**ry (Xanthine dehydrogenase) in Drosophila melanogaster**

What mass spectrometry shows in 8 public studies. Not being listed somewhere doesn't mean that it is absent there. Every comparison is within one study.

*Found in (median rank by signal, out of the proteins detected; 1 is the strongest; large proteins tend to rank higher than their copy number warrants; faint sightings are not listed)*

whole body  no. 1600 of 4900 (2 studies, 1400 to 1800)
head  no. 1900 of 4600 (4 studies, 690 to 2400)
testis  no. 2600 of 5700 (1 study)
prepupa  no. 3500 of 6900 (1 study)

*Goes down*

dissected guts of adult female Drosophila melanogaster; P. entomophila infection (16 h) vs uninfected: 2-fold (n=5)